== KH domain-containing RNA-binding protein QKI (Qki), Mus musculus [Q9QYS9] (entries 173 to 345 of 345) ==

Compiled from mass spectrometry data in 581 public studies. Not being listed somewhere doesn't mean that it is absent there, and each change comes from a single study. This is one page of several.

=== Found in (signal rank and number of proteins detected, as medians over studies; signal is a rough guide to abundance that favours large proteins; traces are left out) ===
* peritoneal mast cells [#1900 of 4700 (1 study)]
* kidney tubules [#2200 of 6100 (2 studies, 1800 to 2500)]
* Neuro-2a cells [#2400 of 7200 (2 studies, 2200 to 2500)]
* kidney cortex [#1200 of 1800 (1 study)]
* iKras PDAC cells [#2000 of 5100 (1 study)]
* back skin [#1700 of 3600 (1 study)]
* IMG microglial cells [#2500 of 7700 (2 studies, 2200 to 2800)]
* paw skin [#2400 of 6900 (2 studies, 2200 to 2600)]
* calvaria [#1900 of 4600 (1 study)]
* mast cells [#2300 of 6600 (1 study)]
* skeletal muscle [#1800 of 3800 (8 studies, middle half 1300 to 1900)]
* hippocampus [#2000 of 4800 (31 studies, middle half 1700 to 2300)]
* CD4+ T cells [#2500 of 7100 (7 studies, 2100 to 3800)]
* AML12 cells [#1900 of 4100 (3 studies, 1500 to 2400)]
* pancreatic cancer organoids [#2100 of 5100 (1 study)]
* aorta [#2000 of 4400 (3 studies, 1900 to 2800)]
* Hepa 1-6 cells [#2600 of 7800 (1 study)]
* liver-recruited macrophages [#2000 of 4600 (1 study)]
* B cells [#2300 of 6000 (3 studies, 2100 to 2500)]
* lymph node T cells [#2500 of 7000 (1 study)]
* Y1 cells [#1800 of 3400 (1 study)]
* spinal cord macrophages [#2800 of 8400 (1 study)]
* bone marrow-derived dendritic cells [#1700 of 2900 (2 studies, 1600 to 1700)]
* CD8+ T cells [#2500 of 6700 (12 studies, middle half 2100 to 3100)]
* primary hepatocytes [#2200 of 4900 (2 studies, 1400 to 3000)]
* lens [#1700 of 3100 (2 studies, 1500 to 1900)]
* bone marrow inflammatory monocytes [#2600 of 6700 (1 study)]
* lineage-negative bone marrow cells [#2000 of 4000 (1 study)]
* liver [#2400 of 5700 (52 studies, middle half 1900 to 2700)]
* activated CD4+ T cells [#2100 of 4400 (1 study)]
* quadriceps muscle [#2200 of 4700 (2 studies, 2000 to 2400)]
* kidney [#2600 of 6300 (14 studies, middle half 1800 to 3100)]
* blood myeloid cells [#2500 of 6000 (1 study)]
* LM3 cells [#2500 of 5800 (1 study)]
* nucleus accumbens [#2400 of 5400 (1 study)]
* gastrocnemius muscle [#2300 of 4700 (2 studies, 1900 to 2700)]
* cortical neurons (Mus musculus with West Nile virus) [#2300 of 4800 (1 study)]
* ventral tegmental area [#1900 of 3200 (1 study)]
* mixed forebrain culture [#1900 of 3300 (1 study)]
* bone marrow-derived dendritic cells (Mus musculus with Murine coronavirus) [#1700 of 2600 (1 study)]
* intestine [#3000 of 7800 (2 studies, 1300 to 4800)]
* lung tumor [#2400 of 5000 (2 studies, 2200 to 2700)]
* Ba/F3 cells [#2400 of 4900 (3 studies, 1700 to 2500)]
* MPC3 cells [#1700 of 2500 (1 study)]
* spermatogonia [#2700 of 5900 (2 studies, 2300 to 3100)]
* spleen T cells [#2000 of 3300 (1 study)]
* N9 microglia [#2800 of 6300 (1 study)]
* stomach [#3100 of 7700 (3 studies, 1700 to 3600)]
* retina [#2800 of 6100 (3 studies, 2000 to 3100)]
* muscle [#2100 of 3500 (2 studies, 1900 to 2400)]
* lung neutrophils [#2300 of 4200 (1 study)]
* 3T3-L1 adipocytes [#2000 of 3000 (1 study)]
* primary neurons [#3600 of 9200 (1 study)]
* cytotoxic T cells [#3100 of 6600 (5 studies, 2700 to 4000)]
* dentate gyrus granule cell layer [#2300 of 3700 (1 study)]
* Th2 cells [#3300 of 7200 (2 studies, 2900 to 3700)]
* morula [#2500 of 4300 (2 studies, 1600 to 3500)]
* jejunum [#3300 of 6700 (2 studies, 2300 to 4200)]
* fetal liver HSPCs [#2400 of 3800 (1 study)]
* reprogrammed hepatocytes [#2500 of 3800 (1 study)]
* large intestine [#3500 of 7300 (1 study)]
* colon [#3800 of 8200 (4 studies, 2200 to 4500)]
* small intestine [#3300 of 6000 (2 studies, 2500 to 4100)]
* Th17 cells [#3300 of 6000 (1 study)]
* pericytes [#3000 of 5000 (1 study)]
* skin fibroblasts [#3500 of 5400 (1 study)]
* tenocytes [#3800 of 6200 (1 study)]
* pancreas [#4700 of 7900 (1 study)]
* NSC-34 cells [#4200 of 6300 (1 study)]
* thoracic aorta [#5100 of 7900 (1 study)]
* MIN6 cells [#5400 of 8300 (1 study)]

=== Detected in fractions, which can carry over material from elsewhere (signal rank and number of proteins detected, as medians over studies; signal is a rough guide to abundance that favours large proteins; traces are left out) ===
* Engelbreth-Holm-Swarm sarcoma, extracellular matrix [#120 of 1600 (1 study)]
* mesothelial cells, membranes [#410 of 6000 (1 study)]
* C2C12 cells, nucleus [#610 of 5800 (1 study)]
* C2C12 cells, cytoplasm [#740 of 6900 (1 study)]
* pluripotent stem cells, chromatin [#700 of 5600 (1 study)]
* embryonic stem cells, nucleus [#790 of 6700 (1 study)]
* pachytene/diplotene/diakinesis spermatocytes, chromatin [#440 of 2000 (1 study)]
* early differentiated embryonic stem cells, chromatin [#650 of 4200 (1 study)]
* embryonic stem cells, nuclear extract [#650 of 3800 (1 study)]
* bone marrow, membranes [#980 of 8500 (1 study)]
* hepatic stellate cells, membranes [#710 of 3900 (1 study)]
* iKras PDAC cells, RNA-bound proteins (OOPS interface) [#560 of 2200 (1 study)]
* gonadal white adipocytes, culture medium [#990 of 6900 (1 study)]
* small intestinal epithelial cells, membranes [#980 of 6400 (1 study)]
* cortical cultures, culture medium [#620 of 2500 (1 study)]
* liver, nucleus [#660 of 2800 (1 study)]
* embryonic stem cells, chromatin [#760 of 3400 (6 studies, 280 to 1100)]
* cortical cultures, culture medium (Mus musculus with Human alphaherpesvirus 1) [#700 of 2600 (1 study)]
* epiblast stem cells, chromatin [#890 of 4000 (1 study)]
* lung, nuclear extract [#1300 of 7400 (1 study)]
* stem cells, chromatin [#1100 of 4600 (1 study)]
* astrocytes, culture medium [#960 of 3400 (1 study)]
* mesothelial cells, cytosol [#1100 of 4200 (1 study)]
* GT1-7 cells, mitochondria [#1000 of 3400 (1 study)]
* small intestinal epithelial cells, cytosol [#1300 of 4900 (1 study)]
* kidney, nuclear extract [#1600 of 7200 (1 study)]
* heart, membranes [#1400 of 4900 (1 study)]
* inferior colliculus, synaptosome-enriched P2 fraction [#1400 of 4700 (1 study)]
* liver, nuclear extract [#1700 of 6500 (1 study)]
* brain microvessels, microvascular fragments [#2200 of 9100 (1 study)]
* bone marrow, cytoplasm [#2200 of 7300 (1 study)]
* cerebral cortex, synaptoneurosomes [#2500 of 8600 (1 study)]

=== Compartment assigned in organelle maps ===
* nucleus, non-chromatin [E14TG2a cells]
* nucleus [liver]

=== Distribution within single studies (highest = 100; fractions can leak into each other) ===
* blastocyst 100, morula 37, 8-cell embryo 14, late 2-cell embryo 5
* microglia 100, cultured microglia 40, BV-2 cells 9
* brain 100, liver 51, kidney 50
* heart 100, subcutaneous white adipose tissue 99, lung 91, gonadal adipose tissue 87, down to large intestine 23
* sciatic nerve 100, dorsal spinal cord 63, dorsal root ganglion 51, paw skin 28
* fractions of neural stem cells: nucleus 100, whole 47, cytosol 32

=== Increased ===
* whole aorta of Srf-floxed mice treated with tamoxifen; smooth muscle Srf knockout vs Cre-negative control: 1.6× (n=6)
* blastocysts from C57BL/6J female x PWK/PhJ male mice, cultured in vitro from 8-cell embryos vs full-grown oocytes of C57BL/6J female mice; blastocyst vs full-grown oocyte: quantified only in Blastocyst (n=2)
* single pre-implantation mouse embryos; FOXO inhibitor vs none, both under mTOR inhibitor for 5 days: 1.6× (n=4)
* distal colon of mice; treated vs untreated: 1.8× (n=8)
* chromatin purified by SPACE from 46C mouse embryonic stem cells; 2i + LIF medium vs serum + LIF medium: 1.5× (n=2)
* gastrocnemius muscle of adult male mice; COX10 knockout vs wild type: 1.8× (n=3)
* kidney of 21-month-old male C57BL/6J mice; young plasma sEV injection vs PBS injection: 1.4× (n=4)
* mouse oocytes and preimplantation embryos; late 2-cell embryo vs late 1-cell embryo: quantified only in late 2-cell (n=3)
* mouse oocytes and preimplantation embryos; morula vs 8-cell embryo: 2.6× (n=3)
* pancreas of mice; cerulein-induced acute pancreatitis vs sham: 2× (n=6)
* pancreatic islets of female mice; beta-cell Vps41 knockout vs floxed control: 2.9× (n=3)
* proximal colon of mice; treated vs untreated: 1.8× (n=8)
* YFP-high sorted Purkinje neurons of mice; Mfn2 knockout vs control, at 8 weeks: 1.8× (n=3)
* visceral white adipose tissue of adult male C57BL/6 mice; high-fat diet in low responders vs control diet: 2.7× (n=6)

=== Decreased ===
* B cells purified from lymph nodes of adult C57BL/6 mice; anti-CD40 + IL-4 (40 h) vs naive: 2× (n=3)
* B cells purified from lymph nodes of adult C57BL/6 mice; anti-IgM + anti-CD40 + IL-4 (40 h) vs naive: 1.6× (n=3)
* B cells purified from lymph nodes of adult C57BL/6 mice; anti-IgM + IL-4 (40 h) vs naive: 1.7× (n=3)
* single pre-implantation mouse embryos; mTOR inhibitor (5 days) vs normal E4.5: 1.6× (n=4)
* cytoplasmic fraction of bone marrow cells from INR leukemic mice co-cultured with bone marrow endothelial cells; Compound 27 Elovl1 inhibitor (5 days) vs vehicle: 1.6× (n=3)
* bone marrow-derived macrophages from mice; LPS (24 h) vs untreated, wild type: 2.3× (n=3)
* C2C12 mouse myotubes; sorafenib vs DMSO: 1.5× (n=3)
* decellularized extracellular matrix of colon from mice; DSS colitis day 80 vs healthy: 3.1× (n=5)
* cultured mouse cells with mutant ZNG1 vs cultured mouse cells with wild-type ZNG1; ZNG1 mutant vs wild type, both with Beng50: 1.6× (n=4)
* mouse embryonic stem cells (E14TG2a) differentiated towards epiblast-like cells; 48 h of epiblast-like cell induction vs untreated: 1.6× (n=4)
* mouse embryonic stem cells (E14TG2a) differentiated towards epiblast-like cells; 72 h of epiblast-like cell induction vs untreated: 1.8× (n=4)
* female 1.8 XX mouse embryonic stem cells; XO vs XX wild type: 1.7× (n=6)
* epiblast-like cells differentiated for 48 h from mouse J1 embryonic stem cells vs naive mouse J1 embryonic stem cells cultured in 2i/LIF; epiblast-like cells (48 h differentiation) vs naive embryonic stem cells, both wild type: 2.2× (n=3)
* mouse embryonic stem cell-derived gastruloids; 48 h vs 0 h: 2× (n=3)
* mouse embryonic stem cell-derived gastruloids; 72 h vs 0 h: 1.6× (n=3)
* intestinal epithelial cells isolated from the colon of mice; wild-type Citrobacter rodentium infection vs uninfected: 1.4× (n=2)
* kidney of C57BL/6J mice; 4 weeks vs 1 week of age: 2.1× (n=10)
* Lin-negative leukemia stem cells sorted from spleens of leukemic mice; Slc6a6 (TauT) knockout vs wild type: 1.6× (n=5)
* liver of C57BL/6J mice; 4 weeks vs 1 week of age: 1.6× (n=10)
* lung tissue of mice; bleomycin vs saline, in Vcan heterozygous mice: 1.9× (n=3)
* mouse macrophages in culture; Neisseria OMVs (50 µg/mL, 24 h) vs PBS: 1.5× (n=3)
* macrophages differentiated in culture from mouse Hoxb8 progenitors with M-CSF; LPS (100 ng/ml, 24 h) vs untrained: 1.6× (n=4)
* macrophages differentiated in culture from mouse Hoxb8 progenitors with M-CSF; poly(I:C) (10 µg/ml, 24 h) vs untrained: 1.8× (n=4)
* neocortex lysate of CD-1 mice; E15.5 vs E14: 1.8× (n=3)
* mouse NIH-3T3 fibroblasts; valinomycin vs vehicle: 1.7× (n=3)
* oocytes isolated from mouse ovaries; postnatal day 15 vs day 10: 240× (n=6)

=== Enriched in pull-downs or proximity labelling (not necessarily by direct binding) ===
* RNA-bound peptides from brain cells of 12-week-old wild-type and R6/2 Huntington's disease model mice; UV cross-linked vs non-cross-linked, wild type: 4.5× (n=5)
* lysates of differentiated mouse CAD cells; TRAK RNA probe pull-down vs FLUC RNA probe pull-down: 4.3× (n=4)
* streptavidin pull-downs of biotin-tetrazine clicked proteins from mouse DC2.4 dendritic cells; 10 µM sterculic acid vs vehicle, no LPS: 2.9× (n=3)
* streptavidin pull-downs of biotin-tetrazine clicked proteins from mouse DC2.4 dendritic cells; 10 µM sterculic acid vs vehicle, both after 100 ng/mL LPS for 24 h: 2.5× (n=3)
* anti-GFP pull-downs from mouse fibroblasts expressing EGFP-tagged bait; EGFP-Fis1 pull-down vs EGFP-OMP25 pull-down: 2.9× (n=3)
* streptavidin pull-downs from biotin-labelled mouse IMCD3 cells; cilia-targeted BioID2 vs BioID2 alone, both wild type: 2.1× (n=6, technical repeats)
* lysates of differentiated mouse Neuro-2a cells; TRAK RNA probe pull-down vs FLUC RNA probe pull-down: 4.2× (n=4)
* streptavidin pull-downs with biotinylated RNA oligonucleotides from lysate of mouse NSC-34 cells; Biotin-pd7SK pull-down vs scrambled Biotin-scr control: quantified only in 7SK pull-down (n=3)
* nucleic acid affinity pull-downs from lysates of mouse RAW 264.7 macrophages; 5' triphosphate dsRNA vs 5' hydroxyl dsRNA: quantified only in dsRNA-PPP (n=4)
* nucleic acid affinity pull-downs from lysates of mouse RAW 264.7 macrophages; 5' cap0 dsRNA vs 5' hydroxyl dsRNA: quantified only in dsRNA-CAP0 (n=4)
* sciatic nerve axoplasm of mice, pulled down with biotinylated RNA; B2 SINE 3' fragment RNA pull-down vs biotin-only pull-down: 2.6× (n=3)

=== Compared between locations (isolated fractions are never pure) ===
* Mus musculus; isolated brain endothelial cells vs full brain tissue: 1.9× higher (n=4)
* Mus musculus; cranial vs spinal motor neurons, both untreated at 0 h: 1.9× lower (n=2)
* Mus musculus; kidney vs brain: 2× lower (n=2)
* Mus musculus; abscess vs cortex, 4 days post infection: 2.3× higher (n=3)
* Mus musculus; liver vs brain: 2× lower (n=2)
* mouse neural stem cells; nucleus vs whole cell input: 2.1× higher (n=4)
* mouse neural stem cells; nucleus vs cytosol: 3.1× higher (n=4)
* Mus musculus; sorted mast cells vs total peritoneal exudate cells: 1.7× lower (n=6)
* Mus musculus T-cell blasts; exosomes vs parental cell lysate: 13× higher (n=3)

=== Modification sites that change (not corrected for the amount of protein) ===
* S188 phosphorylation (Q9QYS9): mouse 3T3-L1 adipocytes differentiated in culture; dexamethasone vs untreated, both insulin-stimulated: 1.7× lower (n=4)
* S188 phosphorylation (Q9QYS9): mouse 3T3-L1 adipocytes differentiated in culture; TNF vs untreated, both unstimulated: 1.8× higher (n=4)